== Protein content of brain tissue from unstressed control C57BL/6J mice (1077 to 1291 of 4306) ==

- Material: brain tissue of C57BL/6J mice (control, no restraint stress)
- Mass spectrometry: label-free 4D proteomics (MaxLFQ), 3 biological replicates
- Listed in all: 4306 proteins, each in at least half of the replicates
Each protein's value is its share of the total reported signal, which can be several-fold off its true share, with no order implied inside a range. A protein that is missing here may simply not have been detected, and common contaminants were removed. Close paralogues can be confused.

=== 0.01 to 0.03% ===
- Acot1 – Acyl-coenzyme A thioesterase 1
- Acot9 – Acyl-coenzyme A thioesterase 9, mitochondrial
- Actr10 – Actin-related protein 10
- Actr3b – Actin-related protein 3B
- Acyp1 – Acylphosphatase-1
- Add3 – Gamma-adducin
- Adgrb3 – Adhesion G protein-coupled receptor B3
- Agpat1 – 1-acyl-sn-glycerol-3-phosphate acyltransferase alpha
- Agrn – Agrin
- Aimp2 – Aminoacyl tRNA synthase complex-interacting multifunctional protein 2
- Ajm1 – Apical junction component 1 homolog
- Alad – Delta-aminolevulinic acid dehydratase
- Aldh4a1 – Delta-1-pyrroline-5-carboxylate dehydrogenase, mitochondrial
- Anp32a – Acidic leucine-rich nuclear phosphoprotein 32 family member A
- Ap1b1 – AP-1 complex subunit beta-1
- Ap1m1 – AP-1 complex subunit mu-1
- Ap3b2 – AP-3 complex subunit beta-2
- Ap3s1 – AP-3 complex subunit sigma-1
- Arfip2 – Arfaptin-2
- Arhgef6 – Rho guanine nucleotide exchange factor 6
- Arhgef7 – Rho guanine nucleotide exchange factor 7
- Arl6ip5 – PRA1 family protein 3
- Asns – Asparagine synthetase [glutamine-hydrolyzing]
- Asphd2 – Aspartate beta-hydroxylase domain-containing protein 2
- Atad1 – Outer mitochondrial transmembrane helix translocase
- Atcay – Caytaxin
- Atp1b3 – Sodium/potassium-transporting ATPase subunit beta-3
- Atp6v1g2 – V-type proton ATPase subunit G 2
- Bag6 – Large proline-rich protein BAG6
- Bcs1l – Mitochondrial chaperone BCS1
- Bltp1 – Bridge-like lipid transfer protein family member 1
- Bltp3b – Bridge-like lipid transfer protein family member 3B
- Brsk1 – Serine/threonine-protein kinase BRSK1
- Cacna1e – Voltage-dependent R-type calcium channel subunit alpha-1E
- Calb1 – Calbindin
- Camsap3 – Calmodulin-regulated spectrin-associated protein 3
- Capns1 – Calpain small subunit 1
- Cdc37 – Hsp90 co-chaperone Cdc37
- Chchd3 – MICOS complex subunit Mic19
- Chordc1 – Cysteine and histidine-rich domain-containing protein 1
- Cltb – Clathrin light chain B
- Cmas – N-acylneuraminate cytidylyltransferase
- Cmpk1 – UMP-CMP kinase
- Cnpy3 – Protein canopy homolog 3
- Cnr1 – Cannabinoid receptor 1
- Copb1 – Coatomer subunit beta
- Cops4 – COP9 signalosome complex subunit 4
- Coro1b – Coronin-1B
- Cox6c – Cytochrome c oxidase subunit 6C
- Cpne1 – Copine-1
- Crip2 – Cysteine-rich protein 2
- Csnk1g3 – Casein kinase I isoform gamma-3
- Cstb – Cystatin-B
- Cyfip1 – Cytoplasmic FMR1-interacting protein 1
- Decr1 – 2,4-dienoyl-CoA reductase [(3E)-enoyl-CoA-producing], mitochondrial
- Dlgap3 – Disks large-associated protein 3
- Dtna – Dystrobrevin alpha
- Dync1i1 – Cytoplasmic dynein 1 intermediate chain 1
- Eci1 – Enoyl-CoA delta isomerase 1, mitochondrial
- Efr3b – Protein EFR3 homolog B
- Eif3f – Eukaryotic translation initiation factor 3 subunit F
- Eif3g – Eukaryotic translation initiation factor 3 subunit G
- Eif4a1 – Eukaryotic initiation factor 4A-I
- Eif4h – Eukaryotic translation initiation factor 4H
- Elavl1 – ELAV-like protein 1
- Emc7 – Endoplasmic reticulum membrane protein complex subunit 7
- Eml2 – Echinoderm microtubule-associated protein-like 2
- Erlin2 – Erlin-2
- Ewsr1 – RNA-binding protein EWS
- Exoc7 – Exocyst complex component 7
- Fah – Fumarylacetoacetase
- Farsa – Phenylalanine--tRNA ligase alpha subunit
- Fbl – rRNA 2'-O-methyltransferase fibrillarin
- Fbll1 – RNA 2'-O-methyltransferase FBLL1
- Fbxo2 – F-box only protein 2
- Fdps – Farnesyl pyrophosphate synthase
- Fech – Ferrochelatase, mitochondrial
- Fga – Fibrinogen alpha chain
- Fgg – Fibrinogen gamma chain
- Fry – Protein furry homolog
- Gabarapl1 – Gamma-aminobutyric acid receptor-associated protein-like 1
- Gabbr2 – Gamma-aminobutyric acid type B receptor subunit 2
- Gga1 – ADP-ribosylation factor-binding protein GGA1
- Ggt7 – Glutathione hydrolase 7
- Git1 – ARF GTPase-activating protein GIT1
- Gja1 – Gap junction alpha-1 protein
- Glg1 – Golgi apparatus protein 1
- Gnaz – Guanine nucleotide-binding protein G(z) subunit alpha
- Gnb5 – Guanine nucleotide-binding protein subunit beta-5
- Gpx1 – Glutathione peroxidase 1
- Gpx4 – Phospholipid hydroperoxide glutathione peroxidase GPX4
- Gripap1 – GRIP1-associated protein 1
- Grm5 – Metabotropic glutamate receptor 5
- Gsto1 – Glutathione S-transferase omega-1
- H1-2/H1-3 – Histone H1.2
- H1-4 – Histone H1.4
- Hccs – Holocytochrome c-type synthase
- Hdac2 – Histone deacetylase 2
- Hint1 – Adenosine 5'-monophosphoramidase HINT1
- Hnrnpdl – Heterogeneous nuclear ribonucleoprotein D-like
- Hook3 – Protein Hook homolog 3
- Iqgap2 – Ras GTPase-activating-like protein IQGAP2
- Iqsec1 – IQ motif and SEC7 domain-containing protein 1
- Kalrn – Kalirin
- Kcnma1 – Calcium-activated potassium channel subunit alpha-1
- Khsrp – Far upstream element-binding protein 2
- Kif21a – Kinesin-like protein KIF21A
- Lactb – Serine beta-lactamase-like protein LACTB, mitochondrial
- Lancl1 – Glutathione S-transferase LANCL1
- Lmnb1 – Lamin-B1
- Lyplal1 – Lysophospholipase-like protein 1
- Macf1 – Microtubule-actin cross-linking factor 1, isoforms 1/2/3/4
- Manf – Mesencephalic astrocyte-derived neurotrophic factor
- Mapk8ip3 – C-Jun-amino-terminal kinase-interacting protein 3
- Mars1 – Methionine--tRNA ligase, cytoplasmic
- Mat2b – Methionine adenosyltransferase 2 subunit beta
- Mogs – Mannosyl-oligosaccharide glucosidase
- Mpst – 3-mercaptopyruvate sulfurtransferase
- Mrpl37 – Large ribosomal subunit protein mL37
- Myo6 – Unconventional myosin-VI
- Naca – Nascent polypeptide-associated complex subunit alpha, muscle-specific form
- Nckipsd – NCK-interacting protein with SH3 domain
- Necab2 – N-terminal EF-hand calcium-binding protein 2
- Nefl – Neurofilament light polypeptide
- Nlgn2 – Neuroligin-2
- Nos1 – Nitric oxide synthase 1
- Ntrk2 – BDNF/NT-3 growth factors receptor
- Nudt21 – Cleavage and polyadenylation specificity factor subunit 5
- Ociad2 – OCIA domain-containing protein 2
- Omg – Oligodendrocyte-myelin glycoprotein
- Padi2 – Protein-arginine deiminase type-2
- Palm – Paralemmin-1
- Pdcd10 – Programmed cell death protein 10
- Pdcd6ip – Programmed cell death 6-interacting protein
- Pfdn6 – Prefoldin subunit 6
- Pip4k2c – Phosphatidylinositol 5-phosphate 4-kinase type-2 gamma
- Pip5k1a – Phosphatidylinositol 4-phosphate 5-kinase type-1 alpha
- Pitrm1 – Presequence protease, mitochondrial
- Plcb1 – 1-phosphatidylinositol 4,5-bisphosphate phosphodiesterase beta-1
- Plch2 – 1-phosphatidylinositol 4,5-bisphosphate phosphodiesterase eta-2
- Plppr4 – Phospholipid phosphatase-related protein type 4
- Pls3 – Plastin-3
- Plxna4 – Plexin-A4
- Pnp – Purine nucleoside phosphorylase
- Ppa1 – Inorganic pyrophosphatase
- Ppp2r5a – Serine/threonine-protein phosphatase 2A 56 kDa regulatory subunit alpha isoform
- Ppt1 – Palmitoyl-protein thioesterase 1
- Prep – Prolyl endopeptidase
- Prxl2b – Prostamide/prostaglandin F synthase
- Psph – Phosphoserine phosphatase
- Ptpn5 – Tyrosine-protein phosphatase non-receptor type 5
- Ptpn9 – Tyrosine-protein phosphatase non-receptor type 9
- Ptprd – Receptor-type tyrosine-protein phosphatase delta
- Ptprn2 – Receptor-type tyrosine-protein phosphatase N2
- Qars1 – Glutamine--tRNA ligase
- Rab15 – Ras-related protein Rab-15
- Rab21 – Ras-related protein Rab-21
- Rab3b – Ras-related protein Rab-3B
- Rab3gap1 – Rab3 GTPase-activating protein catalytic subunit
- Rabgap1 – Rab GTPase-activating protein 1
- Rap1gap – Rap1 GTPase-activating protein 1
- Rasgrf1 – Ras-specific guanine nucleotide-releasing factor 1
- Rbbp7 – Histone-binding protein RBBP7
- Rbbp9 – Serine hydrolase RBBP9
- Rbfox1 – RNA binding protein fox-1 homolog 1
- Rbp1 – Retinol-binding protein 1
- Rgs7 – Regulator of G-protein signaling 7
- Rpl12 – Large ribosomal subunit protein uL11
- Rpl31 – Large ribosomal subunit protein eL31
- Rpl8 – Large ribosomal subunit protein uL2
- Rps18 – Small ribosomal subunit protein uS13
- Rps29 – Small ribosomal subunit protein uS14
- Rras2 – Ras-related protein R-Ras2
- Rsu1 – Ras suppressor protein 1
- Sacm1l – Phosphatidylinositol-3-phosphatase SAC1
- Sae1 – SUMO-activating enzyme subunit 1
- Sarnp – SAP domain-containing ribonucleoprotein
- Scn2b – Sodium channel regulatory subunit beta-2
- Scp2 – Sterol carrier protein 2
- Scrg1 – Scrapie-responsive protein 1
- Scrn1 – Secernin-1
- Sh3glb1 – Endophilin-B1
- Shank3 – SH3 and multiple ankyrin repeat domains protein 3
- Sik3 – Serine/threonine-protein kinase SIK3
- Sirt5 – NAD-dependent protein deacylase sirtuin-5, mitochondrial
- Slc1a3 – Excitatory amino acid transporter 1
- Slc25a1 – Tricarboxylate transport protein, mitochondrial
- Slc2a3 – Solute carrier family 2, facilitated glucose transporter member 3
- Slc6a17 – Sodium-dependent neutral amino acid transporter SLC6A17
- Slc6a7 – Sodium-dependent proline transporter
- Smarcc2 – SWI/SNF complex subunit SMARCC2
- Snap47 – Synaptosomal-associated protein 47
- Snrpd3 – Small nuclear ribonucleoprotein Sm D3
- Snx1 – Sorting nexin-1
- Sorbs2 – Sorbin and SH3 domain-containing protein 2
- Sparcl1 – SPARC-like protein 1
- Sri – Sorcin
- Stim2 – Stromal interaction molecule 2
- Syn3 – Synapsin-3
- Syne1 – Nesprin-1
- Syt12 – Synaptotagmin-12
- Tanc2 – Protein TANC2
- Thrap3 – Thyroid hormone receptor-associated protein 3
- Tln2 – Talin-2
- Tmed9 – Transmembrane emp24 domain-containing protein 9
- Tomm40l – Mitochondrial import receptor subunit TOM40B
- Trappc2 – Trafficking protein particle complex subunit 2
- Trio – Triple functional domain protein
- Uba3 – NEDD8-activating enzyme E1 catalytic subunit
- Ube2l3 – Ubiquitin-conjugating enzyme E2 L3
- Vars1 – Valine--tRNA ligase
- Vcpip1 – Deubiquitinating protein VCPIP1
- Vps35 – Vacuolar protein sorting-associated protein 35
- Vps45 – Vacuolar protein sorting-associated protein 45
- Wdr13 – WD repeat-containing protein 13